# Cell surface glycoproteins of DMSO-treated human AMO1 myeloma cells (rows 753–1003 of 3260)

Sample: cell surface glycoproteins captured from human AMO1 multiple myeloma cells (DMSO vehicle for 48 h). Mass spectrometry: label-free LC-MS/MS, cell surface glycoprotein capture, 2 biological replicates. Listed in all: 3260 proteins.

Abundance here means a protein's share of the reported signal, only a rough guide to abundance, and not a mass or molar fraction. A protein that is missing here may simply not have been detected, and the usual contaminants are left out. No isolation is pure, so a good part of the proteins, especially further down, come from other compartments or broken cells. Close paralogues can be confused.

gene	accession	protein	amount (%)	found in	annotated in
STOML2	Q9UJZ1	Stomatin-like protein 2, mitochondrial	0.014	2/2	cell membrane and mitochondrion
CS	O75390	Citrate synthase, mitochondrial	0.014	2/2	mitochondrion
URB1	O60287	Nucleolar pre-ribosomal-associated protein 1	0.014	2/2	nucleus and nucleolus
U2AF1/U2AF1L4	Q01081	Splicing factor U2AF 35 kDa subunit	0.014	2/2	nucleus
TOMM40	O96008	Mitochondrial import receptor subunit TOM40 homolog	0.014	2/2	mitochondrion
ERGIC2	Q96RQ1	Endoplasmic reticulum-Golgi intermediate compartment protein 2	0.014	2/2	endoplasmic reticulum and Golgi
TNFRSF10A	O00220	Tumor necrosis factor receptor superfamily member 10A	0.014	2/2	cell membrane and membrane raft
LARS2	Q15031	Leucine--tRNA ligase, mitochondrial	0.014	2/2	mitochondrion
OXA1L	Q15070	Mitochondrial inner membrane protein OXA1L	0.014	2/2	mitochondrion
QSOX2	Q6ZRP7	Sulfhydryl oxidase 2	0.014	2/2	membrane and secreted
PRPF19	Q9UMS4	Pre-mRNA-processing factor 19	0.014	2/2	nucleus and nucleoplasm
ADAM22	Q9P0K1	Disintegrin and metalloproteinase domain-containing protein 22	0.014	2/2	cell membrane and cell projection
IPO4	Q8TEX9	Importin-4	0.014	2/2	cytoplasm and nucleus
PSMD1	Q99460	26S proteasome non-ATPase regulatory subunit 1	0.014	2/2	
IMPDH2	P12268	Inosine-5'-monophosphate dehydrogenase 2	0.014	2/2	cytoplasm and nucleus
BZW1	Q7L1Q6	eIF5-mimic protein 2	0.014	2/2	
TES	Q9UGI8	Testin	0.014	2/2	cytoplasm and cell junction
FASTKD1	Q53R41	FAST kinase domain-containing protein 1, mitochondrial	0.014	2/2	mitochondrion
NDUFA13	Q9P0J0	NADH dehydrogenase [ubiquinone] 1 alpha subcomplex subunit 13	0.014	2/2	mitochondrion and nucleus
FLOT2	Q14254	Flotillin-2	0.014	2/2	cell membrane and membrane
KCNA3	P22001	Potassium voltage-gated channel subfamily A member 3	0.014	2/2	cell membrane and cytoplasm
SUPT5H	O00267	Transcription elongation factor SPT5	0.014	2/2	nucleus
POGZ	Q7Z3K3	Pogo transposable element with ZNF domain	0.013	2/2	nucleus and chromosome
DDX18	Q9NVP1	ATP-dependent RNA helicase DDX18	0.013	2/2	nucleus and nucleolus
OXCT1	P55809	Succinyl-CoA:3-ketoacid coenzyme A transferase 1, mitochondrial	0.013	2/2	mitochondrion
UBR5	O95071	E3 ubiquitin-protein ligase UBR5	0.013	2/2	nucleus and cytoplasm
SSR3	Q9UNL2	Translocon-associated protein subunit gamma	0.013	2/2	endoplasmic reticulum
GLG1	Q92896	Golgi apparatus protein 1	0.013	2/2	Golgi and cytoplasm
PDCD6	O75340	Programmed cell death protein 6	0.013	2/2	endoplasmic reticulum and cytoplasmic vesicle
SAMM50	Q9Y512	Sorting and assembly machinery component 50 homolog	0.013	2/2	mitochondrion and cytoplasm
XPO5	Q9HAV4	Exportin-5	0.013	2/2	nucleus and cytoplasm
PPP1CA	P62136	Serine/threonine-protein phosphatase PP1-alpha catalytic subunit	0.013	2/2	cytoplasm and nucleus
FXR1	P51114	RNA-binding protein FXR1	0.013	2/2	cytoplasm and cytoplasmic ribonucleoprotein granule
RABL3	Q5HYI8	Rab-like protein 3	0.013	2/2	
SNRPD1	P62314	Small nuclear ribonucleoprotein Sm D1	0.013	2/2	cytoplasm and cytosol
TNPO3	Q9Y5L0	Transportin-3	0.013	2/2	nucleus and cytoplasm
SEC11A	P67812	Signal peptidase complex catalytic subunit SEC11A	0.013	2/2	endoplasmic reticulum
MYCBP2	O75592	E3 ubiquitin-protein ligase MYCBP2	0.013	2/2	nucleus and cell projection
EEF1E1	O43324	Eukaryotic translation elongation factor 1 epsilon-1	0.013	2/2	cytoplasm and cytosol
CCDC144A	A2RUR9	Coiled-coil domain-containing protein 144A	0.013	1/2	
DNAJC11	Q9NVH1	DnaJ homolog subfamily C member 11	0.013	2/2	mitochondrion
PEX11B	O96011	Peroxisomal membrane protein 11B	0.013	2/2	peroxisome
PTBP1	P26599	Polypyrimidine tract-binding protein 1	0.013	2/2	nucleus
GNL3	Q9BVP2	Guanine nucleotide-binding protein-like 3	0.013	2/2	nucleus and nucleolus
ATP6V0A1	Q93050	V-type proton ATPase 116 kDa subunit a 1	0.013	2/2	cytoplasmic vesicle and clathrin-coated vesicle membrane
BMS1	Q14692	Ribosome biogenesis protein BMS1 homolog	0.013	2/2	nucleus and nucleolus
DNAJC13	O75165	DnaJ homolog subfamily C member 13	0.013	2/2	early endosome and early endosome membrane
MELTF	P08582	Melanotransferrin	0.013	2/2	cell membrane
LAS1L	Q9Y4W2	Ribosomal biogenesis protein LAS1L	0.013	2/2	nucleus and nucleolus
ARFGEF2	Q9Y6D5	Brefeldin A-inhibited guanine nucleotide-exchange protein 2	0.013	2/2	cytoplasm and membrane
MBNL1/MBNL2	Q9NR56	Muscleblind-like protein 1	0.013	2/2	nucleus and cytoplasm
DNAJA1	P31689	DnaJ homolog subfamily A member 1	0.013	2/2	membrane and cytoplasm
ENTPD1	P49961	Ectonucleoside triphosphate diphosphohydrolase 1	0.013	2/2	membrane and caveola
CCAR2	Q8N163	Cell cycle and apoptosis regulator protein 2	0.013	2/2	nucleus and cytoplasm
INTS3	Q68E01	Integrator complex subunit 3	0.013	2/2	nucleus and cytoplasm
TOMM70	O94826	Mitochondrial import receptor subunit TOM70	0.013	2/2	mitochondrion
MRPL13	Q9BYD1	Large ribosomal subunit protein uL13m	0.013	2/2	mitochondrion
SSR1	P43307	Translocon-associated protein subunit alpha	0.013	2/2	endoplasmic reticulum
IQGAP2	Q13576	Ras GTPase-activating-like protein IQGAP2	0.013	2/2	
CLN6	Q9NWW5	Ceroid-lipofuscinosis neuronal protein 6	0.013	2/2	endoplasmic reticulum
RPL30	P62888	Large ribosomal subunit protein eL30	0.013	2/2	cytoplasm
BYSL	Q13895	Bystin	0.012	2/2	cytoplasm and nucleus
FAM234A	Q9H0X4	Protein FAM234A	0.012	2/2	membrane
TRIM25	Q14258	E3 ubiquitin/ISG15 ligase TRIM25	0.012	2/2	cytoplasm and stress granule
FASTKD5	Q7L8L6	FAST kinase domain-containing protein 5, mitochondrial	0.012	2/2	mitochondrion
GATAD2B	Q8WXI9	Transcriptional repressor p66-beta	0.012	2/2	nucleus and chromosome
INPP5D	Q92835	Phosphatidylinositol 3,4,5-trisphosphate 5-phosphatase 1	0.012	2/2	cytoplasm and cell membrane
CASP8	Q14790	Caspase-8	0.012	2/2	cytoplasm and nucleus
VAV1	P15498	Proto-oncogene vav	0.012	2/2	
P4HA1	P13674	Prolyl 4-hydroxylase subunit alpha-1	0.012	2/2	endoplasmic reticulum
LCLAT1	Q6UWP7	Lysocardiolipin acyltransferase 1	0.012	2/2	endoplasmic reticulum
PSMC6	P62333	26S proteasome regulatory subunit 10B	0.012	2/2	cytoplasm and nucleus
GBF1	Q92538	Golgi-specific brefeldin A-resistance guanine nucleotide exchange factor 1	0.012	2/2	Golgi and endoplasmic reticulum
CCR10	P46092	C-C chemokine receptor type 10	0.012	2/2	cell membrane
TUBGCP3	Q96CW5	Gamma-tubulin complex component 3	0.012	2/2	cytoplasm and cytoskeleton
SLC25A19	Q9HC21	Mitochondrial thiamine pyrophosphate carrier	0.012	2/2	mitochondrion
CCNT1	O60563	Cyclin-T1	0.012	2/2	nucleus
PIGT	Q969N2	GPI-anchor transamidase component PIGT	0.012	2/2	endoplasmic reticulum
SON	P18583	Protein SON	0.012	2/2	nucleus
PSMC3	P17980	26S proteasome regulatory subunit 6A	0.012	2/2	cytoplasm and nucleus
RAP1B/RAP1BL/RAP1A	P61224	Ras-related protein Rap-1b	0.012	2/2	cell membrane and cytoplasm
PABPC1	P11940	Polyadenylate-binding protein 1	0.012	2/2	cytoplasm and stress granule
PYCR2	Q96C36	Pyrroline-5-carboxylate reductase 2	0.012	2/2	cytoplasm and mitochondrion
LUC7L2	Q9Y383	Putative RNA-binding protein Luc7-like 2	0.012	2/2	nucleus and nucleoplasm
TPM3	P06753	Tropomyosin alpha-3 chain	0.012	2/2	cytoplasm and cytoskeleton
MOB1A/MOB1B	Q9H8S9	MOB kinase activator 1A	0.012	1/2	
DNAJA2	O60884	DnaJ homolog subfamily A member 2	0.012	2/2	membrane
ALDH16A1	Q8IZ83	Aldehyde dehydrogenase family 16 member A1	0.012	2/2	
FLOT1	O75955	Flotillin-1	0.012	2/2	cell membrane and endosome
NEO1	Q92859	Neogenin	0.012	2/2	cell membrane
RANBP1	P43487	Ran-specific GTPase-activating protein	0.012	2/2	
CERS6	Q6ZMG9	Ceramide synthase 6	0.012	2/2	endoplasmic reticulum
GCDH	Q92947	Glutaryl-CoA dehydrogenase, mitochondrial	0.012	2/2	mitochondrion
GPR89B/GPR89A	P0CG08	Golgi pH regulator B	0.012	2/2	Golgi
SRP72	O76094	Signal recognition particle subunit SRP72	0.012	2/2	cytoplasm and endoplasmic reticulum
PSMA7	O14818	Proteasome subunit alpha type-7	0.012	2/2	cytoplasm and nucleus
RPS19	P39019	Small ribosomal subunit protein eS19	0.012	2/2	cytoplasm and nucleus
PELP1	Q8IZL8	Proline-, glutamic acid- and leucine-rich protein 1	0.012	2/2	nucleus and nucleolus
TMED9	Q9BVK6	Transmembrane emp24 domain-containing protein 9	0.012	2/2	endoplasmic reticulum and Golgi
MYO18A	Q92614	Unconventional myosin-XVIIIa	0.011	2/2	Golgi and cytoplasm
COASY	Q13057	Bifunctional coenzyme A synthase	0.011	2/2	cytoplasm and mitochondrion
MTREX	P42285	Exosome RNA helicase MTR4	0.011	2/2	nucleus and nucleoplasm
RAD21	O60216	Double-strand-break repair protein rad21 homolog	0.011	2/2	nucleus and chromosome
LIMD2	Q9BT23	LIM domain-containing protein 2	0.011	1/2	cytoplasm and nucleus
GTF3C1	Q12789	General transcription factor 3C polypeptide 1	0.011	2/2	nucleus
CLPP	Q16740	ATP-dependent Clp protease proteolytic subunit, mitochondrial	0.011	2/2	mitochondrion
ATP7A	Q04656	Copper-transporting ATPase 1	0.011	2/2	Golgi and cell membrane
ASCC3	Q8N3C0	Activating signal cointegrator 1 complex subunit 3	0.011	2/2	nucleus and cytoplasm
TMCO1	Q9UM00	Calcium load-activated calcium channel	0.011	2/2	endoplasmic reticulum and Golgi
DDB1	Q16531	DNA damage-binding protein 1	0.011	2/2	cytoplasm and nucleus
PBRM1	Q86U86	Protein polybromo-1	0.011	2/2	nucleus
CYC1	P08574	Cytochrome c1, heme protein, mitochondrial	0.011	2/2	mitochondrion
PSMA5	P28066	Proteasome subunit alpha type-5	0.011	2/2	cytoplasm and nucleus
TOP3A	Q13472	DNA topoisomerase 3-alpha	0.011	1/2	mitochondrion
CPT1A	P50416	Carnitine O-palmitoyltransferase 1, liver isoform	0.011	2/2	mitochondrion
RAD50	Q92878	DNA repair protein RAD50	0.011	2/2	nucleus and chromosome
PPA2	Q9H2U2	Inorganic pyrophosphatase 2, mitochondrial	0.011	2/2	mitochondrion
TSFM	P43897	Elongation factor Ts, mitochondrial	0.011	2/2	mitochondrion
NCR3LG1	Q68D85	Natural cytotoxicity triggering receptor 3 ligand 1	0.011	2/2	cell membrane
LPCAT1	Q8NF37	Lysophosphatidylcholine acyltransferase 1	0.011	2/2	endoplasmic reticulum and Golgi
MTOR	P42345	Serine/threonine-protein kinase mTOR	0.011	2/2	lysosome and endoplasmic reticulum
RPS27L	Q71UM5	Ribosomal protein eS27-like	0.011	2/2	
THOC2	Q8NI27	THO complex subunit 2	0.011	2/2	nucleus and cytoplasm
TMED3	Q9Y3Q3	Transmembrane emp24 domain-containing protein 3	0.011	2/2	endoplasmic reticulum and Golgi
MTX1	Q13505	Metaxin-1	0.011	2/2	membrane and mitochondrion
ATXN2L	Q8WWM7	Ataxin-2-like protein	0.011	2/2	membrane and cytoplasm
TBL3	Q12788	Transducin beta-like protein 3	0.011	2/2	nucleus and nucleolus
OSBPL8	Q9BZF1	Oxysterol-binding protein-related protein 8	0.011	2/2	endoplasmic reticulum and nucleus
CDK9	P50750	Cyclin-dependent kinase 9	0.011	2/2	nucleus and cytoplasm
DAD1	P61803	Dolichyl-diphosphooligosaccharide--protein glycosyltransferase subunit DAD1	0.011	2/2	endoplasmic reticulum
TNFRSF17	Q02223	Tumor necrosis factor receptor superfamily member 17	0.011	2/2	cell membrane and endomembrane system
NCKAP1L	P55160	Nck-associated protein 1-like	0.011	2/2	cell membrane and cytoplasm
SRSF3	P84103	Serine/arginine-rich splicing factor 3	0.011	2/2	nucleus and cytoplasm
ARID1A	O14497	AT-rich interactive domain-containing protein 1A	0.011	2/2	nucleus
URB2	Q14146	Unhealthy ribosome biogenesis protein 2 homolog	0.011	2/2	nucleus and nucleolus
AP1G1	O43747	AP-1 complex subunit gamma-1	0.011	2/2	Golgi and cytoplasmic vesicle
MAIP1	Q8WWC4	m-AAA protease-interacting protein 1, mitochondrial	0.011	2/2	mitochondrion
AHCTF1	Q8WYP5	Protein ELYS	0.011	2/2	cytoplasm and nucleus
ADAM17	P78536	Disintegrin and metalloproteinase domain-containing protein 17	0.011	2/2	cell membrane
COPE	O14579	Coatomer subunit epsilon	0.011	2/2	cytoplasm and Golgi
SFN	P31947	14-3-3 protein sigma	0.011	1/2	cytoplasm and nucleus
ATP6V1H	Q9UI12	V-type proton ATPase subunit H	0.011	2/2	cytoplasmic vesicle and clathrin-coated vesicle membrane
GATD3	P0DPI2	Glutamine amidotransferase-like class 1 domain-containing protein 3, mitochondrial	0.01	2/2	mitochondrion
PFAS	O15067	Phosphoribosylformylglycinamidine synthase	0.01	2/2	cytoplasm
MAP2K1	Q02750	Dual specificity mitogen-activated protein kinase kinase 1	0.01	2/2	cytoplasm and cytoskeleton
INTS1	Q8N201	Integrator complex subunit 1	0.01	2/2	nucleus
SNRPA1	P09661	U2 small nuclear ribonucleoprotein A'	0.01	2/2	nucleus
ECHS1	P30084	Enoyl-CoA hydratase, mitochondrial	0.01	2/2	mitochondrion
DDX47	Q9H0S4	Probable ATP-dependent RNA helicase DDX47	0.01	2/2	nucleus and nucleolus
ADCY7	P51828	Adenylate cyclase type 7	0.01	2/2	membrane
PDK1	Q15118	[Pyruvate dehydrogenase (acetyl-transferring)] kinase isozyme 1, mitochondrial	0.01	2/2	mitochondrion
NOM1	Q5C9Z4	Nucleolar MIF4G domain-containing protein 1	0.01	2/2	nucleus and nucleolus
SF3B2	Q13435	Splicing factor 3B subunit 2	0.01	2/2	nucleus
SNRPN/SNRPB	P63162	Small nuclear ribonucleoprotein-associated protein N	0.01	2/2	nucleus
RAB10	P61026	Ras-related protein Rab-10	0.01	2/2	cytoplasmic vesicle membrane and Golgi
RPL36AL	Q969Q0	Ribosomal protein eL42-like	0.01	2/2	cytoplasm
UBAP2L	Q14157	Ubiquitin-associated protein 2-like	0.01	2/2	nucleus and chromosome
TMEM41B	Q5BJD5	Transmembrane protein 41B	0.01	2/2	endoplasmic reticulum and endomembrane system
CNNM4	Q6P4Q7	Metal transporter CNNM4	0.01	2/2	cell membrane
NME1	P15531	Nucleoside diphosphate kinase A	0.01	2/2	cytoplasm and nucleus
CHD1L	Q86WJ1	Chromodomain-helicase-DNA-binding protein 1-like	0.01	2/2	nucleus and chromosome
RB1	P06400	Retinoblastoma-associated protein	0.01	2/2	nucleus and cytoplasm
LRRC59	Q96AG4	Leucine-rich repeat-containing protein 59	0.01	2/2	microsome membrane and endoplasmic reticulum
WDR1	O75083	WD repeat-containing protein 1	0.01	2/2	cytoplasm and cytoskeleton
NUP153	P49790	Nuclear pore complex protein Nup153	0.01	2/2	nucleus and nuclear pore complex
RPL7L1	Q6DKI1	Ribosomal protein uL30-like	0.01	2/2	
RPS29	P62273	Small ribosomal subunit protein uS14	0.01	2/2	cytoplasm and cytosol
LAIR1	Q6GTX8	Leukocyte-associated immunoglobulin-like receptor 1	0.01	2/2	cell membrane
NDUFA5	Q16718	NADH dehydrogenase [ubiquinone] 1 alpha subcomplex subunit 5	0.01	2/2	mitochondrion
ELOC	Q15369	Elongin-C	0.01	2/2	nucleus
SAMHD1	Q9Y3Z3	Deoxynucleoside triphosphate triphosphohydrolase SAMHD1	0.01	2/2	nucleus and chromosome
RFC5	P40937	Replication factor C subunit 5	0.01	2/2	nucleus
SQSTM1	Q13501	Sequestosome-1	0.01	2/2	cytoplasmic vesicle and autophagosome
CCDC51	Q96ER9	Mitochondrial potassium channel	0.01	2/2	mitochondrion
RPA1	P27694	Replication protein A 70 kDa DNA-binding subunit	0.0099	2/2	nucleus and pml body
LDLR	P01130	Low-density lipoprotein receptor	0.0099	2/2	cell membrane and membrane
INTS7	Q9NVH2	Integrator complex subunit 7	0.0099	2/2	nucleus and chromosome
HNRNPD	Q14103	Heterogeneous nuclear ribonucleoprotein D0	0.0099	2/2	nucleus and cytoplasm
CD46	P15529	Membrane cofactor protein	0.0099	2/2	cytoplasmic vesicle and secretory vesicle
UCK2	Q9BZX2	Uridine-cytidine kinase 2	0.0098	2/2	
HACD2	Q6Y1H2	Very-long-chain (3R)-3-hydroxyacyl-CoA dehydratase 2	0.0098	2/2	endoplasmic reticulum
EIF2B2	P49770	Translation initiation factor eIF2B subunit beta	0.0098	2/2	cytoplasm and cytosol
TMT1A	Q9H8H3	Thiol S-methyltransferase TMT1A	0.0098	2/2	lipid droplet and endoplasmic reticulum
S100A4	P26447	Protein S100-A4	0.0098	2/2	secreted and nucleus
UTP6	Q9NYH9	U3 small nucleolar RNA-associated protein 6 homolog	0.0098	2/2	nucleus and nucleolus
G3BP1	Q13283	Ras GTPase-activating protein-binding protein 1	0.0097	2/2	cytoplasm and cytosol
EEF1B2	P24534	Elongation factor 1-beta	0.0097	2/2	
TMX1	Q9H3N1	Thioredoxin-related transmembrane protein 1	0.0097	2/2	endoplasmic reticulum and mitochondrion
ZNF622	Q969S3	Cytoplasmic 60S subunit biogenesis factor ZNF622	0.0097	2/2	cytoplasm and nucleus
ZMPSTE24	O75844	CAAX prenyl protease 1 homolog	0.0097	2/2	endoplasmic reticulum and nucleus
SMARCD2	Q92925	SWI/SNF-related matrix-associated actin-dependent regulator of chromatin subfamily D member 2	0.0097	2/2	nucleus
ATP5MF	P56134	ATP synthase F(0) complex subunit f, mitochondrial	0.0097	2/2	mitochondrion
RASA2	Q15283	Ras GTPase-activating protein 2	0.0097	2/2	cytoplasm and perinuclear region
SMPDL3B	Q92485	Acid sphingomyelinase-like phosphodiesterase 3b	0.0097	2/2	secreted and cell membrane
RRP1B	Q14684	Ribosomal RNA processing protein 1 homolog B	0.0097	2/2	nucleus and nucleolus
ATL3	Q6DD88	Atlastin-3	0.0096	2/2	endoplasmic reticulum
SMPD4	Q9NXE4	Sphingomyelin phosphodiesterase 4	0.0096	2/2	endoplasmic reticulum and Golgi
CNDP2	Q96KP4	Cytosolic non-specific dipeptidase	0.0096	2/2	cytoplasm
NOLC1	Q14978	Nucleolar and coiled-body phosphoprotein 1	0.0096	2/2	nucleus and nucleolus
HNRNPUL2	Q1KMD3	Heterogeneous nuclear ribonucleoprotein U-like protein 2	0.0096	2/2	nucleus
OGDH	Q02218	2-oxoglutarate dehydrogenase complex component E1	0.0096	2/2	mitochondrion and nucleus
EDC4	Q6P2E9	Enhancer of mRNA-decapping protein 4	0.0096	2/2	cytoplasm and p-body
PSMD8	P48556	26S proteasome non-ATPase regulatory subunit 8	0.0096	2/2	
TFAM	Q00059	Transcription factor A, mitochondrial	0.0095	2/2	mitochondrion
DDX1	Q92499	ATP-dependent RNA helicase DDX1	0.0095	2/2	nucleus and cytoplasm
FKBP5	Q13451	Peptidyl-prolyl cis-trans isomerase FKBP5	0.0095	2/2	cytoplasm and nucleus
B4GALT3	O60512	Beta-1,4-galactosyltransferase 3	0.0095	2/2	Golgi
HK2	P52789	Hexokinase-2	0.0095	2/2	mitochondrion and cytoplasm
VCP	P55072	Transitional endoplasmic reticulum ATPase	0.0094	2/2	cytoplasm and cytosol
VPS4B	O75351	Vacuolar protein sorting-associated protein 4B	0.0094	2/2	late endosome membrane
RAB6A	P20340	Ras-related protein Rab-6A	0.0093	2/2	Golgi and cytoplasmic vesicle
RUVBL1	Q9Y265	RuvB-like 1	0.0093	2/2	nucleus and nucleoplasm
UNC45A	Q9H3U1	Protein unc-45 homolog A	0.0093	2/2	cytoplasm and perinuclear region
SDAD1	Q9NVU7	Protein SDA1 homolog	0.0093	2/2	nucleus and nucleolus
SLC25A15	Q9Y619	Mitochondrial ornithine transporter 1	0.0093	2/2	mitochondrion
ZDHHC5	Q9C0B5	Palmitoyltransferase ZDHHC5	0.0093	2/2	cell membrane and synapse
ZC3HAV1	Q7Z2W4	Zinc finger CCCH-type antiviral protein 1	0.0092	2/2	cytoplasm and nucleus
DCAF1	Q9Y4B6	DDB1- and CUL4-associated factor 1	0.0092	2/2	cytoplasm and nucleus
NCAPH	Q15003	Condensin complex subunit 2	0.0092	2/2	nucleus and cytoplasm
SMARCC2	Q8TAQ2	SWI/SNF complex subunit SMARCC2	0.0092	2/2	nucleus
SNRPF	P62306	Small nuclear ribonucleoprotein F	0.0092	2/2	cytoplasm and cytosol
SLC39A7	Q92504	Zinc transporter SLC39A7	0.0091	2/2	endoplasmic reticulum and Golgi
PIGK	Q92643	GPI-anchor transamidase	0.0091	2/2	endoplasmic reticulum
TMEM126A	Q9H061	Transmembrane protein 126A	0.009	2/2	mitochondrion
TPR	P12270	Nucleoprotein TPR	0.009	2/2	nucleus and nuclear pore complex
DDX23	Q9BUQ8	Probable ATP-dependent RNA helicase DDX23	0.009	2/2	nucleus and chromosome
RFC3	P40938	Replication factor C subunit 3	0.009	2/2	nucleus
ACADSB	P45954	Short/branched chain specific acyl-CoA dehydrogenase, mitochondrial	0.009	2/2	mitochondrion
NDUFB10	O96000	NADH dehydrogenase [ubiquinone] 1 beta subcomplex subunit 10	0.009	2/2	mitochondrion
ARHGAP4	P98171	Rho GTPase-activating protein 4	0.009	2/2	cytoplasm
HNRNPR	O43390	Heterogeneous nuclear ribonucleoprotein R	0.009	2/2	nucleus and microsome
ZFR	Q96KR1	Zinc finger RNA-binding protein	0.0089	2/2	nucleus and cytoplasm
RIF1	Q5UIP0	Telomere-associated protein RIF1	0.0089	2/2	nucleus and chromosome
COX6A1	P12074	Cytochrome c oxidase subunit 6A1, mitochondrial	0.0089	2/2	mitochondrion
SEC16A	O15027	Protein transport protein Sec16A	0.0089	2/2	endoplasmic reticulum and Golgi
LUC7L3	O95232	Luc7-like protein 3	0.0089	2/2	nucleus
RAB3GAP2	Q9H2M9	Rab3 GTPase-activating protein non-catalytic subunit	0.0089	2/2	cytoplasm and endoplasmic reticulum
PELO	Q9BRX2	Protein pelota homolog	0.0089	2/2	cytoplasm
CBX3	Q13185	Chromobox protein homolog 3	0.0089	2/2	nucleus
HSPH1	Q92598	Heat shock protein 105 kDa	0.0089	2/2	cytoplasm
GOLM2	Q6P4E1	Protein GOLM2	0.0089	2/2	membrane
STRBP	Q96SI9	Spermatid perinuclear RNA-binding protein	0.0088	2/2	cytoplasm
MET	P08581	Hepatocyte growth factor receptor	0.0088	2/2	membrane and secreted
TRIP12	Q14669	E3 ubiquitin-protein ligase TRIP12	0.0088	2/2	nucleus and nucleoplasm
XRN2	Q9H0D6	5'-3' exoribonuclease 2	0.0088	2/2	nucleus and nucleolus
CORO7	P57737	Coronin-7	0.0088	2/2	Golgi and cytoplasmic vesicle
SUB1	P53999	Activated RNA polymerase II transcriptional coactivator p15	0.0088	2/2	nucleus
DDX54	Q8TDD1	ATP-dependent RNA helicase DDX54	0.0088	2/2	nucleus and nucleolus
SRP14	P37108	Signal recognition particle 14 kDa protein	0.0088	2/2	cytoplasm
UGDH	O60701	UDP-glucose 6-dehydrogenase	0.0088	2/2	
SUN1	O94901	SUN domain-containing protein 1	0.0088	2/2	nucleus